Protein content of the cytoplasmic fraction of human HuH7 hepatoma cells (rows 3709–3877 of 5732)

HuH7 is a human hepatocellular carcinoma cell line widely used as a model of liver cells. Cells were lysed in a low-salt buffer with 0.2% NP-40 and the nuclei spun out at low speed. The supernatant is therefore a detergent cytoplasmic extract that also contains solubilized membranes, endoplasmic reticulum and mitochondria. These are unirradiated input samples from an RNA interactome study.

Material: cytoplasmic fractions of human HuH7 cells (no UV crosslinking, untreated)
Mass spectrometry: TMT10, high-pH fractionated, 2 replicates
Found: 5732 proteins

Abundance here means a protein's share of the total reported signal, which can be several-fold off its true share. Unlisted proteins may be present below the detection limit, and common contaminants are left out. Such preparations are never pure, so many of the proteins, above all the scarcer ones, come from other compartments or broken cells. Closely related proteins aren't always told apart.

Trafficking kinesin-binding protein 1 (TRAK1) [H7C3T3]: 48 ppm; Thioredoxin domain-containing protein 17 (TXNDC17) [I3L2R6]: 48 ppm; Poly [ADP-ribose] polymerase (PARP2) [G3V167]: 48 ppm; Collagen alpha-1(XVIII) chain (COL18A1) [P39060]: 48 ppm, annotated in: secreted and extracellular space; Very large A-kinase anchor protein (CRYBG3) [Q68DQ2]: 48 ppm; Arylamine N-acetyltransferase 1 (NAT1) [F5H5R8]: 48 ppm; Polyphosphoinositide phosphatase (FIG4) [Q92562]: 48 ppm, annotated in: endosome membrane; Guanine nucleotide-binding protein-like 3-like protein (GNL3L) [Q9NVN8]: 48 ppm, annotated in: nucleus and nucleolus; Acyl-protein thioesterase 1 (LYPLA1) [A0A087X1K9]: 48 ppm; Ceramide synthase 6 (CERS6) [Q6ZMG9]: 48 ppm, annotated in: endoplasmic reticulum; Mitochondrial outer membrane protein SLC25A46 (SLC25A46) [Q96AG3]: 48 ppm, annotated in: mitochondrion.
Plexin-B1 (PLXNB1) [O43157]: 48 ppm, annotated in: cell membrane and secreted; Disintegrin and metalloproteinase domain-containing protein 17 (ADAM17) [P78536]: 48 ppm, annotated in: cell membrane; Metaxin-1 (MTX1) [Q13505]: 48 ppm, annotated in: membrane and mitochondrion; Phospholysine phosphohistidine inorganic pyrophosphate phosphatase (LHPP) [Q5T1Z0]: 48 ppm; Fidgetin-like protein 1 (FIGNL1) [Q6PIW4]: 48 ppm, annotated in: nucleus and cytoplasm; Zinc finger and BTB domain-containing protein 11 (ZBTB11) [O95625]: 47 ppm, annotated in: nucleus and nucleolus; Cyclin-T2 (CCNT2) [O60583]: 47 ppm, annotated in: cytoplasm and perinuclear region; GEM-interacting protein (GMIP) [Q9P107]: 47 ppm; Large ribosomal subunit protein uL16m (MRPL16) [Q9NX20]: 47 ppm, annotated in: mitochondrion; Small ribosomal subunit protein uS10m (MRPS10) [P82664]: 47 ppm, annotated in: mitochondrion; NADH dehydrogenase [ubiquinone] 1 beta subcomplex subunit 7 (NDUFB7) [P17568]: 47 ppm, annotated in: mitochondrion.
DNA polymerase subunit gamma-1 (POLG) [P54098]: 47 ppm, annotated in: mitochondrion; NADH dehydrogenase [ubiquinone] 1 beta subcomplex subunit 9 (NDUFB9) [E9PH64]: 47 ppm; Uncharacterized protein KIAA1671 (KIAA1671) [Q9BY89]: 47 ppm; Acid phosphatase 1, soluble, isoform CRA_d (ACP1) [G5E9R5]: 47 ppm; Paired amphipathic helix protein Sin3a (SIN3A) [Q96ST3]: 47 ppm, annotated in: nucleus and nucleolus; Calcium uptake protein 2, mitochondrial (MICU2) [A0A0A0MTD5]: 47 ppm; Dolichyl pyrophosphate Man9GlcNAc2 alpha-1,3-glucosyltransferase (ALG6) [A2A2G4]: 47 ppm; Fibrinogen-like protein 1 (FGL1) [Q08830]: 47 ppm, annotated in: secreted; Echinoderm microtubule-associated protein-like 2 (EML2) [K7EIK7]: 47 ppm; Regulator of MON1-CCZ1 (C18ORF8) [K7ENL9]: 47 ppm; Ras-related protein Rab-33B (RAB33B) [Q9H082]: 47 ppm, annotated in: Golgi and preautophagosomal structure membrane.
Cell cycle control protein 50A (TMEM30A) [Q9NV96]: 47 ppm, annotated in: membrane and cell membrane; OCIA domain-containing protein 1 (OCIAD1) [D6RBN5]: 47 ppm; Putative monooxygenase p33MONOX (KIAA1191) [A0A087WT18]: 47 ppm; RUS1 family protein C16orf58 (C16ORF58) [H3BSM7]: 47 ppm; Death-associated protein 1 (DAP) [P51397]: 47 ppm; Carbohydrate sulfotransferase 13 (CHST13) [A0A087WU70]: 47 ppm; Snurportin-1 (SNUPN) [O95149]: 47 ppm, annotated in: nucleus and cytoplasm; Podocalyxin (PODXL) [O00592]: 47 ppm, annotated in: apical cell membrane and cell projection; 39S ribosomal protein L17, mitochondrial (MRPL17) [E9PKV2]: 47 ppm; Cysteine and glycine-rich protein 2 (CSRP2) [F8VW96]: 47 ppm; Nectin-3 (NECTIN3) [Q9NQS3]: 47 ppm, annotated in: cell membrane and postsynaptic cell membrane.
RING finger protein 214 (RNF214) [Q8ND24]: 47 ppm; Serine/threonine-protein kinase TAO2 (TAOK2) [Q9UL54]: 47 ppm, annotated in: cytoplasmic vesicle membrane and cytoplasm; NudC domain-containing protein 2 (NUDCD2) [E5RFP0]: 47 ppm; Proton-coupled zinc antiporter SLC30A9, mitochondrial (SLC30A9) [Q6PML9]: 47 ppm, annotated in: mitochondrion and nucleus; Signal peptidase complex catalytic subunit SEC11 (SEC11A) [H0YNG3]: 47 ppm; Large ribosomal subunit protein mL44 (MRPL44) [Q9H9J2]: 47 ppm, annotated in: mitochondrion; 4-aminobutyrate aminotransferase, mitochondrial (ABAT) [H3BRN4]: 47 ppm; PHD finger-like domain-containing protein 5A (PHF5A) [Q7RTV0]: 47 ppm, annotated in: nucleus; mRNA (2'-O-methyladenosine-N(6)-)-methyltransferase (PCIF1) [Q9H4Z3]: 47 ppm, annotated in: nucleus; Galactose mutarotase (GALM) [Q96C23]: 47 ppm, annotated in: cytoplasm; DISP complex protein LRCH3 (LRCH3) [Q96II8]: 47 ppm, annotated in: cytoplasm.
Uridine phosphorylase 1 (UPP1) [Q16831]: 47 ppm; Zinc fingers and homeoboxes protein 2 (ZHX2) [Q9Y6X8]: 47 ppm, annotated in: nucleus; KICSTOR complex protein ITFG2 (ITFG2) [Q969R8]: 47 ppm, annotated in: lysosome; Ribosomal L1 domain-containing protein 1 (RSL1D1) [O76021]: 47 ppm, annotated in: nucleus and nucleolus; Ankyrin repeat and zinc finger domain-containing protein 1 (ANKZF1) [B8ZZS4]: 47 ppm; Mitochondrial tRNA-specific 2-thiouridylase 1 (TRMU) [O75648]: 46 ppm, annotated in: mitochondrion; Histone deacetylase (HDAC7) [J3KPH8]: 46 ppm; Up-regulator of cell proliferation (URGCP) [Q8TCY9]: 46 ppm, annotated in: cytoplasm and nucleus; Signal peptidase complex subunit 1 (SPCS1) [Q9Y6A9]: 46 ppm, annotated in: endoplasmic reticulum; Microtubule-associated serine/threonine-protein kinase 2 (MAST2) [Q6P0Q8]: 46 ppm, annotated in: cytoplasm and cytoskeleton; L-aminoadipate-semialdehyde dehydrogenase-phosphopantetheinyl transferase (AASDHPPT) [Q9NRN7]: 46 ppm, annotated in: cytoplasm and cytosol.
Nucleolysin TIA-1 isoform p40 (TIA1) [C9JTN7]: 46 ppm; Diphthamide biosynthesis protein 2 (DPH2) [H0YCR5]: 46 ppm; Tryptophan--tRNA ligase, mitochondrial (WARS2) [Q9UGM6]: 46 ppm, annotated in: mitochondrion; Tetraspanin (CD81) [A6NMH8]: 46 ppm; Hepatocyte nuclear factor 4-alpha (HNF4A) [A0A087WXV4]: 46 ppm; Proprotein convertase subtilisin/kexin type 6 (PCSK6) [A0A087WY68]: 46 ppm; RNA-binding protein Musashi homolog 1 (MSI1) [O43347]: 46 ppm, annotated in: cytoplasm and nucleus; U5 small nuclear ribonucleoprotein 40 kDa protein (SNRNP40) [Q96DI7]: 46 ppm, annotated in: nucleus; Glutathione S-transferase kappa 1 (GSTK1) [E9PFN5]: 46 ppm; SWI/SNF-related matrix-associated actin-dependent regulator of chromatin subfamily E member 1 (SMARCE1) [B4DGM3]: 46 ppm; BET1-like protein (BET1L) [A0A0C4DH16]: 46 ppm.
Armadillo repeat-containing X-linked protein 5 (ARMCX5) [Q6P1M9]: 46 ppm; Mitochondrial thiamine pyrophosphate carrier (SLC25A19) [Q9HC21]: 46 ppm, annotated in: mitochondrion; AP-4 complex subunit mu-1 (AP4M1) [C9JC87]: 46 ppm; Transport and Golgi organization protein 6 homolog (TANGO6) [Q9C0B7]: 46 ppm, annotated in: membrane; Trinucleotide repeat-containing gene 6A protein (TNRC6A) [H7C269]: 46 ppm; Interferon-related developmental regulator 1 (IFRD1) [O00458]: 46 ppm; Ribonuclease 3 (DROSHA) [Q9NRR4]: 46 ppm, annotated in: nucleus and nucleolus; CD44 antigen (CD44) [H0Y2P0]: 46 ppm; Cyclin-A2 (CCNA2) [P20248]: 46 ppm, annotated in: nucleus and cytoplasm; Serine/threonine-protein kinase VRK2 (VRK2) [Q86Y07]: 46 ppm, annotated in: cytoplasm and endoplasmic reticulum; NEDD4-binding protein 1 (N4BP1) [O75113]: 46 ppm, annotated in: cytoplasm and cytosol.
Cytoplasmic tRNA 2-thiolation protein 2 (CTU2) [H3BSW6]: 46 ppm; Dimethyladenosine transferase 1, mitochondrial (TFB1M) [Q8WVM0]: 46 ppm, annotated in: mitochondrion; Protein MEMO1 (MEMO1) [Q9Y316]: 46 ppm; Cleavage stimulation factor subunit 1 (CSTF1) [Q05048]: 46 ppm, annotated in: nucleus; Rab9 effector protein with kelch motifs (RABEPK) [Q7Z6M1]: 46 ppm, annotated in: cytoplasm and endosome membrane; Rho GTPase-activating protein 21 (ARHGAP21) [Q5T5U3]: 46 ppm, annotated in: Golgi and cell junction; Nucleolar GTP-binding protein 2 (GNL2) [Q13823]: 46 ppm, annotated in: nucleus and nucleolus; REST corepressor 1 (RCOR1) [Q9UKL0]: 46 ppm, annotated in: nucleus; Nipped-B-like protein (NIPBL) [Q6KC79]: 46 ppm, annotated in: nucleus and chromosome; 5-taurinomethyluridine-[tRNA] synthase subunit GTPB3, mitochondrial (GTPBP3) [Q969Y2]: 46 ppm, annotated in: mitochondrion and cytoplasm; Mitogen-activated protein kinase 9 (MAPK9) [P45984]: 45 ppm, annotated in: cytoplasm and nucleus.
Peptidyl-prolyl cis-trans isomerase NIMA-interacting 1 (PIN1) [Q13526]: 45 ppm, annotated in: nucleus and cytoplasm; Aurora kinase A (AURKA) [O14965]: 45 ppm, annotated in: cytoplasm and cytoskeleton; Mothers against decapentaplegic homolog 2 (SMAD2) [Q15796]: 45 ppm, annotated in: cytoplasm and nucleus; Forkhead box protein K1 (FOXK1) [P85037]: 45 ppm, annotated in: nucleus and cytoplasm; Kelch repeat and BTB domain-containing protein 7 (KBTBD7) [Q8WVZ9]: 45 ppm, annotated in: cytoplasm and nucleus; Nuclear factor of activated T-cells 5 (NFAT5) [O94916]: 45 ppm, annotated in: nucleus and cytoplasm; CKLF-like MARVEL transmembrane domain-containing protein 4 (CMTM4) [Q8IZR5]: 45 ppm, annotated in: membrane; Cytochrome c oxidase assembly factor 1 homolog (COA1) [C9JA07]: 45 ppm; N(4)-(beta-N-acetylglucosaminyl)-L-asparaginase (AGA) [P20933]: 45 ppm, annotated in: lysosome; Serine/threonine-protein kinase VRK1 (VRK1) [Q99986]: 45 ppm, annotated in: nucleus and cytoplasm; Pre-mRNA-splicing factor 38B (PRPF38B) [Q5VTL8]: 45 ppm, annotated in: nucleus.
NADH dehydrogenase [ubiquinone] iron-sulfur protein 8, mitochondrial (NDUFS8) [E9PKH6]: 45 ppm; Oxysterol-binding protein-related protein 2 (OSBPL2) [Q9H1P3]: 45 ppm, annotated in: cytoplasm and cytosol; Serine/threonine-protein kinase tousled-like 1 (TLK1) [Q9UKI8]: 45 ppm, annotated in: nucleus; Type II inositol 1,4,5-trisphosphate 5-phosphatase (INPP5B) [E7ESY0]: 45 ppm; tRNA-dihydrouridine(47) synthase [NAD(P)(+)]-like (DUS3L) [Q96G46]: 45 ppm; Nuclear pore glycoprotein p62 (NUP62) [M0QXN5]: 45 ppm; Endonuclease G, mitochondrial (ENDOG) [Q14249]: 45 ppm, annotated in: mitochondrion; Magnesium transporter protein 1 (MAGT1) [A0A087WU53]: 45 ppm; NADH dehydrogenase [ubiquinone] iron-sulfur protein 7, mitochondrial (NDUFS7) [F5GXJ1]: 45 ppm; HAUS augmin-like complex subunit 7 (HAUS7) [H7BZF8]: 45 ppm; Copper homeostasis protein cutC homolog (CUTC) [Q5TCZ7]: 45 ppm.
Solute carrier family 43 member 3 (SLC43A3) [E9PS74]: 45 ppm; Cyclin-dependent kinases regulatory subunit 1 (CKS1B) [P61024]: 45 ppm; Palmitoyltransferase ZDHHC17 (ZDHHC17) [Q8IUH5]: 45 ppm, annotated in: Golgi and cytoplasmic vesicle membrane; Ferritin (FTL) [A0A087X1B9]: 45 ppm; Histone-lysine N-methyltransferase SETD2 (SETD2) [Q9BYW2]: 45 ppm, annotated in: nucleus and chromosome; Exocyst complex component 6B (EXOC6B) [A0A0U1RRB6]: 45 ppm; Proline and serine-rich protein 2 (PROSER2) [Q86WR7]: 45 ppm; cAMP-regulated phosphoprotein 19 (ARPP19) [H3BMD8]: 45 ppm; ADP-ribosylation factor-like protein 2-binding protein (ARL2BP) [Q9Y2Y0]: 45 ppm, annotated in: cytoplasm and mitochondrion; Major facilitator superfamily domain-containing protein 10 (MFSD10) [Q14728]: 45 ppm, annotated in: nucleus and cell membrane; Proteasome assembly chaperone 1 (PSMG1) [O95456]: 45 ppm, annotated in: cytoplasm and endoplasmic reticulum.
Acyl-coenzyme A thioesterase 2, mitochondrial (A0A087X0W7): 45 ppm; CD2 antigen cytoplasmic tail-binding protein 2 (CD2BP2) [O95400]: 45 ppm, annotated in: cytoplasm and nucleus; ADP-ribosylation factor-like protein 6 (ARL6) [A0A0J9YXT0]: 45 ppm; Transmembrane anterior posterior transformation protein 1 homolog (TAPT1) [Q6NXT6]: 45 ppm, annotated in: cytoplasm and cytoskeleton; Elongator complex protein 5 (ELP5) [I3L1Q3]: 45 ppm; DmX-like protein 1 (DMXL1) [F5H269]: 45 ppm; Deoxyuridine 5'-triphosphate nucleotidohydrolase, mitochondrial (DUT) [H0YNW5]: 45 ppm; Filamin A-interacting protein 1-like (FILIP1L) [C9JYJ6]: 45 ppm; Sulfotransferase 2A1 (SULT2A1) [Q06520]: 45 ppm, annotated in: cytoplasm; Ectonucleoside triphosphate diphosphohydrolase 6 (ENTPD6) [H0Y473]: 45 ppm; Adenosylhomocysteinase 3 (AHCYL2) [Q96HN2]: 45 ppm, annotated in: cytoplasm and microsome.
Cell division control protein 6 homolog (CDC6) [Q99741]: 45 ppm, annotated in: nucleus and cytoplasm; Selenoprotein H (A0A087WYP2): 44 ppm; ARF GTPase-activating protein GIT2 (GIT2) [Q14161]: 44 ppm; MAP kinase-activated protein kinase 2 (MAPKAPK2) [P49137]: 44 ppm, annotated in: cytoplasm and nucleus; Ribosomal biogenesis protein LAS1L (LAS1L) [Q9Y4W2]: 44 ppm, annotated in: nucleus and nucleolus; ATP-binding cassette sub-family D member 1 (ABCD1) [P33897]: 44 ppm, annotated in: peroxisome and mitochondrion; CD59 glycoprotein (CD59) [E9PNW4]: 44 ppm; Sorting nexin-3 (SNX3) [O60493]: 44 ppm, annotated in: early endosome and cytoplasmic vesicle; Round spermatid basic protein 1-like protein (RSBN1L) [A0A087X239]: 44 ppm; Alpha-mannosidase 2x (MAN2A2) [P49641]: 44 ppm, annotated in: Golgi; Centrosomal protein of 41 kDa (CEP41) [Q9BYV8]: 44 ppm, annotated in: cytoplasm and cytoskeleton.
Nucleoside diphosphate kinase 7 (NME7) [B4DXC8]: 44 ppm; Biogenesis of lysosome-related organelles complex 1 subunit 3 (BLOC1S3) [Q6QNY0]: 44 ppm, annotated in: cytoplasm; tRNA pseudouridine synthase Pus10 (PUS10) [Q3MIT2]: 44 ppm, annotated in: nucleus and cytoplasm; Myosin phosphatase Rho-interacting protein (MPRIP) [Q6WCQ1]: 44 ppm, annotated in: cytoplasm and cytoskeleton; Heat shock factor protein 1 (HSF1) [E9PMQ6]: 44 ppm; mRNA export factor RAE1 (RAE1) [P78406]: 44 ppm, annotated in: cytoplasm and nucleus; GATOR2 complex protein WDR59 (WDR59) [Q6PJI9]: 44 ppm, annotated in: lysosome; Acyl-CoA dehydrogenase family member 10 (ACAD10) [F8W1I9]: 44 ppm; E3 ubiquitin-protein ligase ARIH2 (ARIH2) [O95376]: 44 ppm, annotated in: nucleus and cytoplasm; Small ribosomal subunit protein bS6m (MRPS6) [P82932]: 44 ppm, annotated in: mitochondrion; Armadillo repeat-containing protein 1 (ARMC1) [Q9NVT9]: 44 ppm, annotated in: cytoplasm and mitochondrion.
Dehydrogenase/reductase SDR family member 4 (DHRS4) [Q9BTZ2]: 44 ppm, annotated in: peroxisome and nucleus; ATP synthase peripheral stalk subunit d, mitochondrial (ATP5PD) [O75947]: 44 ppm, annotated in: mitochondrion; Transmembrane protein with metallophosphoesterase domain (TMPPE) [Q6ZT21]: 44 ppm, annotated in: membrane; Small ribosomal subunit protein uS14m (MRPS14) [O60783]: 44 ppm, annotated in: mitochondrion.